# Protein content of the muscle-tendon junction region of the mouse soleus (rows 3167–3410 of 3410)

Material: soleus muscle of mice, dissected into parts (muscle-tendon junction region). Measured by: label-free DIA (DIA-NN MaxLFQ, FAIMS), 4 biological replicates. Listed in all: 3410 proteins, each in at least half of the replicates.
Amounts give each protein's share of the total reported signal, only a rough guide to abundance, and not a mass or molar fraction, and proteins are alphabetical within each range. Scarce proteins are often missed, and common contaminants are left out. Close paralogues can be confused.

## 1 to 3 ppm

| gene name | protein |
| --- | --- |
| Abcd2 | ATP-binding cassette sub-family D member 2 |
| Abhd10 | Palmitoyl-protein thioesterase ABHD10, mitochondrial |
| Ablim3 | Actin-binding LIM protein 3 |
| Acsl4 | Long-chain-fatty-acid--CoA ligase 4 |
| Acsl5 | Long-chain-fatty-acid--CoA ligase 5 |
| Acss3 | Acyl-CoA synthetase short-chain family member 3, mitochondrial |
| Add2 | Beta-adducin |
| Adnp | Activity-dependent neuroprotector homeobox protein |
| Afg3l1 | Mitochondrial inner membrane m-AAA protease component AFG3L1 |
| Agpat2 | 1-acyl-sn-glycerol-3-phosphate acyltransferase beta |
| Aida | Axin interactor, dorsalization-associated protein |
| Akap8 | A-kinase anchor protein 8 |
| Aldh3b1 | Aldehyde dehydrogenase family 3 member B1 |
| Amy2a5 | Pancreatic alpha-amylase 2a5 |
| Ap3s2 | AP-3 complex subunit sigma-2 |
| Arhgap31 | Rho GTPase-activating protein 31 |
| Arid1a | AT-rich interactive domain-containing protein 1A |
| Atp2a3 | Sarcoplasmic/endoplasmic reticulum calcium ATPase 3 |
| Bccip | BRCA2 and CDKN1A-interacting protein |
| Bhmt | Betaine--homocysteine S-methyltransferase 1 |
| Brcc3 | Lys-63-specific deubiquitinase BRCC36 |
| Cbfb | Core-binding factor subunit beta |
| Cdc23 | Cell division cycle protein 23 homolog |
| Cdh11 | Cadherin-11 |
| Cdkn2aip | CDKN2A-interacting protein |
| Cds2 | Phosphatidate cytidylyltransferase 2 |
| Cep170 | Centrosomal protein of 170 kDa |
| Chmp1a | Charged multivesicular body protein 1a |
| Clec10a | C-type lectin domain family 10 member A |
| Col6a5 | Collagen alpha-5(VI) chain |
| Cpd | Carboxypeptidase D |
| Cpne3 | Copine-3 |
| Crocc | Rootletin |
| Cux1 | Homeobox protein cut-like 1 |
| Cyria | CYFIP-related Rac1 interactor A |
| Daglb | Diacylglycerol lipase-beta |
| Ddhd2 | Triacylglycerol hydrolase DDHD2 |
| Dgkz | Diacylglycerol kinase zeta |
| Dhx36 | ATP-dependent DNA/RNA helicase DHX36 |
| Diaph2 | Protein diaphanous homolog 2 |
| Dmtn | Dematin |
| Dmwd | Dystrophia myotonica WD repeat-containing protein |
| Dnajc15 | DnaJ homolog subfamily C member 15 |
| Dpf2 | Zinc finger protein ubi-d4 |
| Dpp9 | Dipeptidyl peptidase 9 |
| Efr3a | Protein EFR3 homolog A |
| Eif4g3 | Eukaryotic translation initiation factor 4 gamma 3 |
| Enpp3 | Ectonucleotide pyrophosphatase/phosphodiesterase family member 3 |
| Entpd5 | Ectonucleoside triphosphate diphosphohydrolase 5 |
| Eny2 | Transcription and mRNA export factor ENY2 |
| Epn1 | Epsin-1 |
| Erbin | Erbin |
| Exoc1 | Exocyst complex component 1 |
| F10 | Coagulation factor X |
| F11r | Junctional adhesion molecule A |
| Fabp5 | Fatty acid-binding protein 5 |
| Fam185a | Protein FAM185A |
| Fbln2 | Fibulin-2 |
| Fbln5 | Fibulin-5 |
| Fhod1 | FH1/FH2 domain-containing protein 1 |
| Gabpa | GA-binding protein alpha chain |
| Galt | Galactose-1-phosphate uridylyltransferase |
| Ggt5 | Glutathione hydrolase 5 proenzyme |
| Gigyf1 | GRB10-interacting GYF protein 1 |
| Gja1 | Gap junction alpha-1 protein |
| Gmpr2 | GMP reductase 2 |
| Gnao1 | Guanine nucleotide-binding protein G(o) subunit alpha |
| Gpat3 | Glycerol-3-phosphate acyltransferase 3 |
| Gpc6 | Glypican-6 |
| Gpcpd1 | Glycerophosphocholine phosphodiesterase GPCPD1 |
| Gsdmd | Gasdermin-D |
| Gusb | Beta-glucuronidase |
| Hectd1 | E3 ubiquitin-protein ligase HECTD1 |
| Hexb | Beta-hexosaminidase subunit beta |
| Hgs | Hepatocyte growth factor-regulated tyrosine kinase substrate |
| Hip1r | Huntingtin-interacting protein 1-related protein |
| Idi1 | Isopentenyl-diphosphate Delta-isomerase 1 |
| Ifrd1 | Interferon-related developmental regulator 1 |
| Il6st | Interleukin-6 receptor subunit beta |
| Ilrun | Protein ILRUN |
| Kcmf1 | E3 ubiquitin-protein ligase KCMF1 |
| Kdsr | 3-ketodihydrosphingosine reductase |
| Kif2a | Kinesin-like protein KIF2A |
| Lig3 | DNA ligase 3 |
| Lpgat1 | Acyl-CoA:lysophosphatidylglycerol acyltransferase 1 |
| Lrrc40 | Leucine-rich repeat-containing protein 40 |
| Lyve1 | Lymphatic vessel endothelial hyaluronic acid receptor 1 |
| Mad1l1 | Mitotic spindle assembly checkpoint protein MAD1 |
| Man2b1 | Lysosomal alpha-mannosidase |
| Masp1 | Mannan-binding lectin serine protease 1 |
| Matn2 | Matrilin-2 |
| Mcmbp | Mini-chromosome maintenance complex-binding protein |
| Mcur1 | Mitochondrial calcium uniporter regulator 1 |
| Mfap1a/Mfap1b | Microfibrillar-associated protein 1A |
| Mon2 | Protein MON2 homolog |
| Mpp1 | 55 kDa erythrocyte membrane protein |
| Mrpl14 | Large ribosomal subunit protein uL14m |
| Mtif3 | Translation initiation factor IF-3, mitochondrial |
| Myzap | Myocardial zonula adherens protein |
| Ncor2 | Nuclear receptor corepressor 2 |
| Ncstn | Nicastrin |
| Nedd1 | Protein NEDD1 |
| Nherf1 | Na(+)/H(+) exchange regulatory cofactor NHE-RF1 |
| Nipsnap1 | Protein NipSnap homolog 1 |
| Nipsnap3b | Protein NipSnap homolog 3B |
| Nras | GTPase NRas |
| Nup155 | Nuclear pore complex protein Nup155 |
| Nup62 | Nuclear pore glycoprotein p62 |
| Osbpl8 | Oxysterol-binding protein-related protein 8 |
| P3h1 | Prolyl 3-hydroxylase 1 |
| Pacs2 | Phosphofurin acidic cluster sorting protein 2 |
| Pdzd8 | PDZ domain-containing protein 8 |
| Pgm2l1 | Glucose 1,6-bisphosphate synthase |
| Pi16 | Peptidase inhibitor 16 |
| Pid1 | PTB-containing, cubilin and LRP1-interacting protein |
| Plin2 | Perilipin-2 |
| Plscr3 | Phospholipid scramblase 3 |
| Plxnb2 | Plexin-B2 |
| Prkcd | Protein kinase C delta type |
| Prpf18 | Pre-mRNA-splicing factor 18 |
| Prr14 | Proline-rich protein 14 |
| Prrx1 | Paired mesoderm homeobox protein 1 |
| Prune2 | Protein prune homolog 2 |
| Ptgr1 | Prostaglandin reductase 1 |
| Ptpn12 | Tyrosine-protein phosphatase non-receptor type 12 |
| Pum1 | Pumilio homolog 1 |
| Pum3 | Pumilio homolog 3 |
| Rab23 | Ras-related protein Rab-23 |
| Rab33b | Ras-related protein Rab-33B |
| Rabgef1 | Rab5 GDP/GTP exchange factor |
| Rad21 | Double-strand-break repair protein rad21 homolog |
| Rassf8 | Ras association domain-containing protein 8 |
| Rbm10 | RNA-binding protein 10 |
| Rbm26 | RNA-binding protein 26 |
| Recql4 | ATP-dependent DNA helicase Q4 |
| Ripor1 | Rho family-interacting cell polarization regulator 1 |
| Rpa3 | Replication protein A 14 kDa subunit |
| Rpap3 | RNA polymerase II-associated protein 3 |
| Rrp15 | RRP15-like protein |
| Sap18 | Histone deacetylase complex subunit SAP18 |
| Scd1 | Acyl-CoA desaturase 1 |
| Seh1l | Nucleoporin SEH1 |
| Serhl | Serine hydrolase-like protein |
| Serpina10 | Protein Z-dependent protease inhibitor |
| Sh3bp1 | SH3 domain-binding protein 1 |
| Shank3 | SH3 and multiple ankyrin repeat domains protein 3 |
| Shtn1 | Shootin-1 |
| Sil1 | Nucleotide exchange factor SIL1 |
| Sirpa | Tyrosine-protein phosphatase non-receptor type substrate 1 |
| Sirt2 | NAD-dependent protein deacetylase sirtuin-2 |
| Sirt3 | NAD-dependent protein deacetylase sirtuin-3 |
| Slc16a3 | Monocarboxylate transporter 4 |
| Smap | Small acidic protein |
| Snap23 | Synaptosomal-associated protein 23 |
| Snrnp70 | U1 small nuclear ribonucleoprotein 70 kDa |
| Srpx2 | Sushi repeat-containing protein SRPX2 |
| Stmn1 | Stathmin |
| Stx3 | Syntaxin-3 |
| Tab2 | TGF-beta-activated kinase 1 and MAP3K7-binding protein 2 |
| Taok1 | Serine/threonine-protein kinase TAO1 |
| Tbcc | Tubulin-specific chaperone C |
| Tgfbr2 | TGF-beta receptor type-2 |
| Them4 | Acyl-coenzyme A thioesterase THEM4 |
| Thoc5 | THO complex subunit 5 homolog |
| Tmem106b | Transmembrane protein 106B |
| Tmtc3 | Protein O-mannosyl-transferase TMTC3 |
| Tnik | Traf2 and NCK-interacting protein kinase |
| Tomm40l | Mitochondrial import receptor subunit TOM40B |
| Tp53bp2 | Apoptosis-stimulating of p53 protein 2 |
| Trio | Triple functional domain protein |
| Ttc27 | Tetratricopeptide repeat protein 27 |
| Tubb6 | Tubulin beta-6 chain |
| Ube2o | (E3-independent) E2 ubiquitin-conjugating enzyme UBE2O |
| Vipas39 | Spermatogenesis-defective protein 39 homolog |
| Vps11 | Vacuolar protein sorting-associated protein 11 homolog |
| Vps41 | Vacuolar protein sorting-associated protein 41 homolog |
| Washc1 | WASH complex subunit 1 |
| Wdr37 | WD repeat-containing protein 37 |
| Wdr47 | WD repeat-containing protein 47 |
| Wdr82 | WD repeat-containing protein 82 |
| Wls | Protein wntless homolog |
| Zc3h14 | Zinc finger CCCH domain-containing protein 14 |

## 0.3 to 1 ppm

| gene | description |
| --- | --- |
| Adck1 | AarF domain-containing protein kinase 1 |
| Adissp | Adipose-secreted signaling protein |
| Afm | Afamin |
| Alg9 | Alpha-1,2-mannosyltransferase ALG9 |
| Bcas2 | Pre-mRNA-splicing factor SPF27 |
| Camlg | Guided entry of tail-anchored proteins factor CAMLG |
| Cd47 | Leukocyte surface antigen CD47 |
| Cdc37l1 | Hsp90 co-chaperone Cdc37-like 1 |
| Cr1l | Complement component receptor 1-like protein |
| Crkl | Crk-like protein |
| Cryl1 | Lambda-crystallin homolog |
| Cyp27a1 | Sterol 26-hydroxylase, mitochondrial |
| Daam2 | Disheveled-associated activator of morphogenesis 2 |
| Dennd1a | DENN domain-containing protein 1A |
| Dse | Dermatan-sulfate epimerase |
| Edem3 | ER degradation-enhancing alpha-mannosidase-like protein 3 |
| Ehbp1 | EH domain-binding protein 1 |
| Epb41l3 | Band 4.1-like protein 3 |
| Galk1 | Galactokinase |
| Gnl3 | Guanine nucleotide-binding protein-like 3 |
| Gnpda2 | Glucosamine-6-phosphate deaminase 2 |
| Gpc4 | Glypican-4 |
| H2-Q10 | H-2 class I histocompatibility antigen, Q10 alpha chain |
| Hp | Haptoglobin |
| Lemd3 | Inner nuclear membrane protein Man1 |
| Lox | Protein-lysine 6-oxidase |
| Loxl3 | Lysyl oxidase homolog 3 |
| Nfatc1 | Nuclear factor of activated T-cells, cytoplasmic 1 |
| Nfyc | Nuclear transcription factor Y subunit gamma |
| Nup37 | Nucleoporin Nup37 |
| Orm1 | Alpha-1-acid glycoprotein 1 |
| Osmr | Oncostatin-M-specific receptor subunit beta |
| Pald1 | Paladin |
| Plbd1 | Phospholipase B-like 1 |
| Plcb1 | 1-phosphatidylinositol 4,5-bisphosphate phosphodiesterase beta-1 |
| Pltp | Phospholipid transfer protein |
| Pml | Protein PML |
| Polb | DNA polymerase beta |
| Polr2a | DNA-directed RNA polymerase II subunit RPB1 |
| Prodh | Proline dehydrogenase 1, mitochondrial |
| Psat1 | Phosphoserine aminotransferase |
| Psph | Phosphoserine phosphatase |
| Ptprg | Receptor-type tyrosine-protein phosphatase gamma |
| Rab22a | Ras-related protein Rab-22A |
| Rcor1 | REST corepressor 1 |
| Reck | Reversion-inducing cysteine-rich protein with Kazal motifs |
| Ripk1 | Receptor-interacting serine/threonine-protein kinase 1 |
| Rrm1 | Ribonucleoside-diphosphate reductase large subunit |
| Sash1 | SAM and SH3 domain-containing protein 1 |
| Sh3pxd2b | SH3 and PX domain-containing protein 2B |
| Sipa1l1 | Signal-induced proliferation-associated 1-like protein 1 |
| Slc12a7 | Solute carrier family 12 member 7 |
| Snrpd1 | Small nuclear ribonucleoprotein Sm D1 |
| Sorl1 | Sortilin-related receptor |
| Spon2 | Spondin-2 |
| Syne2 | Nesprin-2 |
| Taok3 | Serine/threonine-protein kinase TAO3 |
| Ubap1 | Ubiquitin-associated protein 1 |
| Yif1a | Protein YIF1A |

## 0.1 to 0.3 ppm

| gene | protein name |
| --- | --- |
| Ampd2 | AMP deaminase 2 |
| Luzp1 | Leucine zipper protein 1 |
| Pus10 | tRNA pseudouridine synthase Pus10 |